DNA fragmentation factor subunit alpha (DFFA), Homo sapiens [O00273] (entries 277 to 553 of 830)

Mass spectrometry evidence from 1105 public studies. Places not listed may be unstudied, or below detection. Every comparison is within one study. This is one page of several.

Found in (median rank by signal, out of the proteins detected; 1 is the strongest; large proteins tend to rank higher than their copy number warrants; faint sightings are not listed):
  KG-1a cells: no. 1900 of 6000 (1 study)
  PeTa cells: no. 1500 of 3700 (1 study)
  JJN-3 cells: no. 2300 of 8400 (1 study)
  mesenchymal stem cells: no. 2100 of 6900 (2 studies, 1800 to 2300)
  lung endothelial cells: no. 2300 of 8500 (1 study)
  spleen: no. 1400 of 3200 (1 study)
  trophectoderm-like cells: no. 2300 of 8600 (1 study)
  22Rv1 cells: no. 1800 of 5100 (8 studies, middle half 1400 to 1900)
  conventional CD4+ T cells: no. 1400 of 3000 (1 study)
  SUP-T1 cells: no. 1300 of 2700 (2 studies, 1100 to 1500)
  ALL-SIL cells: no. 1400 of 3300 (1 study)
  chronic lymphocytic leukemia cells: no. 1500 of 3800 (3 studies, 1500 to 1900)
  foreskin fibroblasts: no. 1800 of 4900 (2 studies, 1700 to 1800)
  tonsil: no. 1800 of 5000 (1 study)
  myoblasts (Homo sapiens with Zika virus): no. 1400 of 3300 (1 study)
  SKM-1 cells: no. 1900 of 6000 (1 study)
  HAP1 cells: no. 2100 of 7000 (10 studies, middle half 1700 to 2400)
  OKF6/TERT1 cells: no. 1600 of 4100 (1 study)
  OCI-Ly1 cells: no. 2200 of 7900 (1 study)
  Merkel cell carcinoma xenograft tumor (Homo sapiens with Mus musculus): no. 2600 of 11000 (1 study)
  MCF-7 cells: no. 1900 of 5900 (21 studies, middle half 1700 to 2500)
  LPS141 cells: no. 2100 of 6600 (1 study)
  DAOY cells: no. 1900 of 5900 (2 studies, 1600 to 2200)
  regulatory T cells: no. 1400 of 3100 (1 study)
  MFM223 and MDA-MB-231 cells: no. 2100 of 6900 (1 study)
  CD3+ T cells: no. 1400 of 3100 (1 study)
  SNU-387 cells: no. 2000 of 6300 (2 studies, 1600 to 2400)
  MOLT-16 cells: no. 1500 of 3400 (1 study)
  HD-MB03 cells: no. 1700 of 4300 (2 studies, 1300 to 2000)
  Ewing sarcoma xenograft tumors (Homo sapiens with Mus musculus): no. 1900 of 5600 (1 study)
  HK-2 cells (Homo sapiens with Severe acute respiratory syndrome coronavirus 2): no. 1700 of 4300 (1 study)
  2-cell embryo: no. 2000 of 6100 (1 study)
  T-ALL cells: no. 1800 of 4800 (2 studies, 570 to 3000)
  BT-474 cells: no. 2000 of 5800 (4 studies, 94 to 2600)
  SK-HEP-1 cells: no. 1500 of 3600 (1 study)
  kidney endothelial cells: no. 2400 of 8500 (1 study)
  brain endothelial cells: no. 2400 of 8500 (1 study)
  induced hepatocytes: no. 2000 of 5900 (1 study)
  aortic endothelial cells: no. 2000 of 6100 (2 studies, 1800 to 2200)
  LGG275 astrocytoma cells: no. 1900 of 5300 (1 study)
  liver endothelial cells: no. 2400 of 8400 (1 study)
  ovarian tumor: no. 2200 of 7300 (3 studies, 1600 to 2400)
  U251 cells: no. 1900 of 5400 (3 studies, 1200 to 2000)
  OV81.2 cells: no. 2200 of 7200 (1 study)
  HUVEC: no. 2000 of 6300 (6 studies, 1400 to 4200)
  induced regulatory T cells: no. 1500 of 3500 (1 study)
  UPMM3 cells: no. 1500 of 3200 (1 study)
  H1792 cells: no. 1400 of 2900 (1 study)
  PEER cells: no. 1500 of 3400 (1 study)
  LNCaP cells: no. 2000 of 6000 (7 studies, 840 to 3000)
  ovarian clear cell carcinoma cells: no. 2000 of 6100 (1 study)
  SK-N-SH cells (Homo sapiens with West Nile virus): no. 1500 of 3200 (1 study)
  skull bone marrow: no. 1700 of 4300 (1 study)
  THP-1 macrophages: no. 1900 of 5200 (8 studies, middle half 1500 to 2300)
  SKOV3-IP1 cells: no. 2100 of 6300 (1 study)
  kidney tubulointerstitium: no. 2200 of 6800 (1 study)
  bronchoalveolar lavage fluid: no. 1200 of 2000 (1 study)
  HFE cells: no. 1100 of 1700 (1 study)
  endometrium: no. 1700 of 4000 (1 study)
  MDA-MB-231 cells: no. 1800 of 4900 (30 studies, middle half 1500 to 2300)
  LOUCY cells: no. 1600 of 3600 (1 study)
  RPE1 cells: no. 1600 of 3800 (4 studies, 900 to 2100)
  A549 cells: no. 2100 of 6300 (27 studies, middle half 1900 to 2400)
  A549-ACE2 cells: no. 2000 of 5700 (3 studies, 1000 to 2000)
  SK-N-SH cells: no. 1500 of 3300 (1 study)
  HPNE cells: no. 1900 of 4900 (1 study)
  UPMM2 cells: no. 1500 of 3000 (1 study)
  neuroblastoma cells: no. 1400 of 2700 (2 studies, 690 to 2100)
  glioblastoma cells: no. 2200 of 6800 (4 studies, 1100 to 3300)
  aortic valve: no. 1700 of 3800 (1 study)
  AC16 cells: no. 2200 of 6500 (2 studies, 1700 to 2600)
  peripheral blood leukemia cells: no. 2000 of 5600 (3 studies, 2000 to 2400)
  brainstem organoids: no. 1500 of 3000 (1 study)
  induced neurons: no. 2200 of 6700 (4 studies, 2000 to 2900)
  Kasumi-1 cells: no. 1800 of 4500 (3 studies, 1700 to 2200)
  HepG2 cells: no. 2100 of 5800 (19 studies, middle half 1600 to 2900)
  SK-N-SH cells (Homo sapiens with Japanese encephalitis virus): no. 1500 of 3200 (1 study)
  urothelial tumor cells: no. 1700 of 3700 (1 study)
  A549-ACE2 cells (Homo sapiens with Severe acute respiratory syndrome-related coronavirus): no. 2100 of 5700 (1 study)
  NB4 cells: no. 1900 of 4900 (2 studies)
  Tig120 fibroblasts: no. 1600 of 3500 (1 study)
  H4 cells: no. 2000 of 5100 (1 study)
  HSB-2 cells: no. 1600 of 3300 (1 study)
  ACHN cells: no. 1600 of 3400 (1 study)
  epidermis of skin equivalent: no. 1700 of 3700 (1 study)
  MDA-MB-415 cells: no. 1700 of 4000 (1 study)
  medulla oblongata: no. 1500 of 2900 (1 study)
  Caki-1 cells: no. 1600 of 3400 (1 study)
  limbal epithelial stem cells: no. 1800 of 4100 (1 study)
  blood outgrowth endothelial cells: no. 2500 of 8300 (1 study)
  microglia: no. 2400 of 7200 (1 study)
  T-REx-293 cells: no. 2300 of 7100 (2 studies, 2300 to 2400)
  activated CD4+ T cells: no. 1600 of 3400 (1 study)
  ECRF24 cells: no. 1600 of 3300 (1 study)
  THP-1 cells: no. 2200 of 5900 (12 studies, middle half 1300 to 2900)
  Panc 10.05 cells: no. 2100 of 5500 (1 study)
  Ishikawa cells: no. 2000 of 5400 (2 studies, 2000 to 2100)
  jejunal enteroids: no. 2300 of 6700 (1 study)
  pancreatic duct-like organoids: no. 2000 of 5000 (2 studies, 1500 to 2400)
  MNT-1 cells: no. 2100 of 5800 (2 studies, 1600 to 2600)
  SET-2 cells: no. 2200 of 5900 (1 study)
  urinary bladder: no. 1900 of 4600 (1 study)
  peripheral blood mononuclear cells: no. 2200 of 6100 (4 studies, 1300 to 3700)
  OE19 cells: no. 1600 of 3200 (1 study)
  vertebra bone marrow: no. 2100 of 5400 (1 study)
  NIH:OVCAR-3 cells: no. 2000 of 4900 (1 study)
  low-grade serous ovarian carcinoma cell lines: no. 2100 of 5500 (1 study)
  HPAF-II cells: no. 1800 of 3800 (2 studies, 1600 to 1900)
  LN-18 cells: no. 1300 of 2300 (1 study)
  MV4-11 cells: no. 2200 of 6000 (5 studies, 1800 to 3300)
  lung: no. 2200 of 5800 (5 studies, 1100 to 5800)
  HPB-ALL cells: no. 1600 of 3200 (1 study)
  jejunal mucosa: no. 2300 of 6400 (1 study)
  iPSC-derived cardiomyocytes: no. 2200 of 6100 (6 studies, 1500 to 2700)
  cancer-associated fibroblasts: no. 2300 of 6700 (2 studies, 2000 to 2700)
  MKL-1 cells (Homo sapiens with Merkel cell polyomavirus): no. 1800 of 3900 (1 study)
  kidney tubular epithelial cells: no. 2800 of 9200 (1 study)
  peripheral blood AML blasts: no. 2100 of 5500 (1 study)
  SNU-423 cells: no. 2300 of 6600 (1 study)
  IGROV1 cells: no. 2100 of 5200 (1 study)
  breast: no. 2200 of 5900 (3 studies, 1700 to 3800)
  tear fluid: no. 1600 of 3100 (3 studies, 1300 to 1900)
  colon organoids: no. 2100 of 5400 (2 studies)
  ventricular zone: no. 1500 of 2600 (1 study)
  SCC13 cells: no. 1900 of 4400 (1 study)
  SK-N-BE(2) cells: no. 2300 of 6600 (2 studies, 1400 to 3200)
  luminal progenitor cells: no. 2200 of 5800 (1 study)
  VCaP cells: no. 2300 of 6300 (2 studies, 2000 to 2600)
  HFFF-TERT fibroblasts: no. 2400 of 6900 (2 studies, 2200 to 2600)
  KGN cells: no. 1900 of 4100 (3 studies, 1800 to 2400)
  GSC456 glioblastoma stem cells: no. 2400 of 7000 (1 study)
  intestine: no. 1400 of 2200 (1 study)
  SW1463 cells: no. 2700 of 8600 (1 study)
  SU-DIPGXIII cells: no. 1500 of 2600 (1 study)
  epithelial cells: no. 1600 of 2900 (1 study)
  U2OS cells: no. 2100 of 5000 (19 studies, middle half 1500 to 2200)
  iPSC-derived astrocytes (Homo sapiens with JC polyomavirus): no. 2600 of 7600 (1 study)
  OPM-2 cells: no. 2700 of 8100 (1 study)
  Calu-3 cells: no. 2500 of 7400 (2 studies, 1500 to 3600)
  Burkitt lymphoma tumor: no. 2100 of 4900 (1 study)
  kidney: no. 1900 of 3900 (3 studies, 820 to 2100)
  HFFF-TERT fibroblasts (Homo sapiens with Vaccinia virus): no. 2500 of 6900 (2 studies, 2300 to 2600)
  HPDE cells: no. 1500 of 2500 (1 study)
  HCC1937 cells: no. 1900 of 4100 (1 study)
  OCI-AML2 cells: no. 2200 of 5200 (2 studies, 1800 to 2500)
  olfactory neuroepithelial cells: no. 1600 of 2900 (1 study)
  DU145 cells: no. 2400 of 6200 (2 studies, 2200 to 2600)
  skin tumor: no. 2400 of 6500 (1 study)
  teratoma: no. 1800 of 3400 (1 study)
  LUHMES cells: no. 2100 of 4700 (2 studies, 1700 to 2400)
  hCMEC/D3 cells: no. 2200 of 5500 (2 studies, 2200 to 2300)
  RERF-LC-KJ cells: no. 1700 of 3300 (1 study)
  TEX cells: no. 2500 of 6800 (1 study)
  A549 cells (Homo sapiens with Simian adenovirus Y25 with Severe acute respiratory syndrome coronavirus 2): no. 2400 of 6400 (1 study)
  kidney organoids: no. 1900 of 3800 (2 studies, 1300 to 2500)
  cultured cancer cells: no. 2800 of 8300 (1 study)
  white matter: no. 2200 of 5200 (2 studies, 1800 to 2600)
  EOL-1 cells: no. 2300 of 5900 (1 study)
  skeletal muscle fibers: no. 1500 of 2400 (1 study)
  giant cell tumor of bone cells: no. 2600 of 7000 (1 study)
  K029A cells: no. 2500 of 6600 (1 study)
  pancreatic islets: no. 2200 of 5200 (2 studies, 1000 to 3400)
  AsPC-1 cells: no. 1900 of 4000 (3 studies, 1600 to 2300)
  GP2d cells: no. 2400 of 6200 (1 study)
  KURAMOCHI cells: no. 2200 of 5100 (1 study)
  brain: no. 2200 of 5100 (3 studies, 2000 to 3600)
  hippocampus: no. 2000 of 4200 (3 studies, 1700 to 3200)
  internal thoracic artery endothelial cells: no. 1700 of 3000 (1 study)
  kidney cortex: no. 2400 of 6200 (1 study)
  MM.1S cells: no. 2300 of 5600 (8 studies, middle half 2000 to 2500)
  CD34+ bone marrow cells: no. 2000 of 4100 (1 study)
  coronary artery smooth muscle cells: no. 1900 of 3600 (2 studies, 1800 to 2000)
  ES-2 cells: no. 2200 of 4800 (1 study)
  cartilage chondrocytes: no. 1700 of 3100 (1 study)
  Hs 578T cells: no. 2300 of 5600 (2 studies, 1200 to 3500)
  retinal pigment epithelium: no. 2600 of 7100 (1 study)
  iPSC-derived cardiomyocyte differentiation culture: no. 2100 of 4400 (1 study)
  MCF7 and T47D cells: no. 2700 of 7400 (1 study)
  pancreatic neuroendocrine neoplasm: no. 2600 of 7000 (1 study)
  pancreatic tumor: no. 2900 of 8200 (2 studies, 1800 to 4000)
  fibroblasts: no. 2600 of 6800 (5 studies, 1900 to 3300)
  glioma stem cells: no. 2700 of 7000 (3 studies, 1000 to 6100)
  melanoma: no. 2700 of 7300 (3 studies, 1300 to 3000)
  astrocytes: no. 2000 of 4000 (3 studies, 1000 to 2900)
  SK-N-BE(2)-C cells: no. 2200 of 4700 (1 study)
  alveolar type 2 epithelial cells: no. 1600 of 2600 (1 study)
  pericytes (Homo sapiens with Severe acute respiratory syndrome coronavirus 2): no. 2600 of 6500 (1 study)
  blastocyst: no. 2400 of 5800 (1 study)
  right atrium: no. 2300 of 5200 (2 studies, 2200 to 2400)
  stem cell-derived cardiomyocyte aggregates: no. 2000 of 4000 (1 study)
  SaOS-2 cells: no. 2400 of 5400 (2 studies, 910 to 3800)
  Huh7 cells (Homo sapiens with SARS coronavirus): no. 2600 of 6500 (1 study)
  substantia nigra: no. 2300 of 5000 (2 studies, 2200 to 2400)
  colon mucosa: no. 2200 of 4600 (2 studies, 1600 to 2800)
  MEG-01 cells: no. 2800 of 7300 (2 studies, 2600 to 2900)
  monocytes: no. 2000 of 3900 (1 study)
  MKN cells: no. 1500 of 2200 (1 study)
  gingival fibroblasts (Homo sapiens with Human alphaherpesvirus 1): no. 2300 of 5200 (1 study)
  esophagus: no. 2200 of 4700 (2 studies, 1700 to 2700)
  AML blasts: no. 2500 of 5800 (2 studies, 2300 to 2600)
  EA.hy926 cells: no. 2900 of 7900 (2 studies, 2800 to 3000)
  exocrine pancreas: no. 2500 of 5800 (2 studies, 1800 to 3100)
  lung tumor: no. 2400 of 5700 (4 studies, 1800 to 4200)
  HepaRG cells: no. 1600 of 2300 (2 studies, 1500 to 1600)
  mature monocyte-derived dendritic cells: no. 2000 of 3800 (1 study)
  NUGC cells: no. 1500 of 2200 (1 study)
  ARPE-19 cells: no. 2700 of 6600 (2 studies, 1800 to 3500)
  Calu-3 cells (Homo sapiens with Severe acute respiratory syndrome coronavirus 2): no. 2800 of 7400 (4 studies, 1500 to 3400)
  glioblastoma tumor: no. 1800 of 3100 (1 study)
  iPSC-derived cardiac cells: no. 2700 of 6800 (1 study)
  iPSC-derived macrophages: no. 2800 of 7200 (2 studies, 2500 to 3100)
  iPSC-derived podocytes: no. 1900 of 3400 (1 study)
  1BR3-hTERT cells: no. 2800 of 7400 (1 study)
  cultured breast cell line: no. 2800 of 6900 (1 study)
  PSN1 cells: no. 3100 of 8900 (1 study)
  A549 cells (Homo sapiens with Influenza B virus): no. 2400 of 5300 (1 study)
  NCI-H929 cells: no. 3100 of 8500 (1 study)
  OVSAHO cells: no. 2300 of 5000 (1 study)
  dermal lymphatic endothelial cells: no. 2300 of 4600 (1 study)
  MelJuSo cells: no. 2400 of 5000 (2 studies, 2300 to 2500)
  UPMD2 cells: no. 1900 of 3200 (1 study)
  neuroepithelial stem cells: no. 1900 of 3200 (1 study)
  pancreas: no. 2600 of 6200 (3 studies, 2200 to 2700)
  Hs 766T cells: no. 1600 of 2400 (2 studies, 1400 to 1800)
  urothelial tumoroids: no. 2100 of 3800 (1 study)
  differentiated neural progenitor cells: no. 2600 of 5900 (1 study)
  OCI-AML3 cells: no. 2200 of 4300 (3 studies, 2100 to 2600)
  colorectal tumor: no. 2600 of 6100 (3 studies, 2600 to 3800)
  colon: no. 2300 of 4800 (3 studies, 2100 to 2800)
  WM239A cells: no. 2800 of 7200 (1 study)
  skin-derived mast cells: no. 2200 of 4100 (1 study)
  urothelial cells: no. 2900 of 7500 (1 study)
  RMG-1 cells: no. 1700 of 2500 (1 study)
  adrenal gland: no. 2800 of 6900 (2 studies, 2300 to 3300)
  infrarenal aorta: no. 1600 of 2300 (1 study)
  cardiac organoids: no. 2500 of 5200 (2 studies, 2000 to 2900)
  cortical organoids: no. 2400 of 4900 (4 studies, 1700 to 2600)
  iPSC-derived neurons: no. 2800 of 6800 (6 studies, 1600 to 5600)
  organotypic epidermis: no. 2800 of 6700 (1 study)
  high-grade glioma: no. 2000 of 3500 (2 studies, 1400 to 2600)
  NCI-H660 cells: no. 3300 of 9500 (1 study)
  HFF-1 cells: no. 2500 of 5400 (3 studies, 2300 to 2700)
  HaCaT cells (Homo sapiens with Human alphaherpesvirus 1): no. 2600 of 5800 (1 study)
  cervical squamous cell carcinoma cells: no. 2700 of 6300 (1 study)
  prostate: no. 2300 of 4700 (2 studies, 1600 to 3000)
  monocyte-derived macrophages: no. 2600 of 5800 (5 studies, 2300 to 4100)
  fibroblasts (Homo sapiens with Human betaherpesvirus 5): no. 2800 of 6900 (1 study)
  synovial membrane: no. 2900 of 7000 (1 study)
  bone marrow stromal stem cells: no. 2100 of 3700 (1 study)
  bone marrow mesenchymal stem cells: no. 2600 of 5500 (2 studies, 2200 to 2900)
  skeletal muscle myotubes: no. 2000 of 3400 (2 studies)
  BJ fibroblasts: no. 1700 of 2500 (1 study)
  Huh-7 Lunet cells: no. 1800 of 2700 (1 study)
  pericytes (Homo sapiens with Human immunodeficiency virus 1 with Severe acute respiratory syndrome coronavirus 2): no. 2800 of 6500 (1 study)
  BT-20 cells: no. 2700 of 6000 (2 studies, 2000 to 3400)
  iPSC-derived neural cells: no. 3200 of 8300 (1 study)
  midbrain organoids: no. 2300 of 4400 (2 studies, 1700 to 2900)
  dermal fibroblasts: no. 2500 of 5300 (8 studies, middle half 1700 to 2800)
  AGS cells: no. 2500 of 5300 (3 studies, 2100 to 2600)
  prostate cancer organoids: no. 2900 of 7100 (1 study)
  urothelial cells (Homo sapiens with BK polyomavirus): no. 3000 of 7500 (1 study)
  bone marrow mesenchymal stromal cells: no. 2400 of 4800 (2 studies, 2400 to 2500)
  AML cells: no. 2700 of 6000 (3 studies, 2000 to 3500)
  ABC-1 cells: no. 2000 of 3300 (1 study)
  ovarian carcinoma: no. 2300 of 4400 (1 study)
  MRC-5 cells: no. 2700 of 5900 (1 study)
  T47D cells: no. 2500 of 5200 (6 studies, 1300 to 3100)
  sperm: no. 2500 of 5000 (3 studies, 2400 to 3000)
  cortical plate: no. 1800 of 2600 (1 study)
  ERα-CALUX cells: no. 2400 of 4700 (1 study)
  A549 cells (Homo sapiens with Severe acute respiratory syndrome coronavirus 2): no. 2400 of 4500 (3 studies, 1900 to 2700)
  heart: no. 1900 of 2800 (1 study)
  LS1034 cells: no. 3100 of 7900 (1 study)
  iPSC-derived astrocytes: no. 2900 of 6900 (3 studies, 1900 to 3000)
  HepAD38 cells: no. 2400 of 4400 (1 study)
  differentiated neurons: no. 2000 of 3200 (1 study)
  left atrium: no. 2600 of 5300 (1 study)